# Danio rerio ddi2 – Protein DDI1 homolog 2 [Q6TH22]

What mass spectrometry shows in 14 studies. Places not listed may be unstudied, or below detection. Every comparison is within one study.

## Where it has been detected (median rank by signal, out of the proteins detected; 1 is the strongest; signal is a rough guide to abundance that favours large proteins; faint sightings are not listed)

* sperm  #320 of 4700 (1 study)
* retina  #290 of 1300 (1 study)
* PAC2 cells  #830 of 6400 (1 study)
* embryo  #930 of 3800 (3 studies, 660 to 940)
* brain  #450 of 800 (1 study)
* testis  #580 of 1100 (1 study)
* larva  #1400 of 6000 (1 study)
* endothelial cells  #920 of 2000 (1 study)
* liver  #1900 of 5200 (1 study)
* larval trunk  #2400 of 5700 (1 study)
* eye  #1700 of 2700 (1 study)
* atrium  #2800 of 5300 (1 study)
* ventricle  #3000 of 5000 (1 study)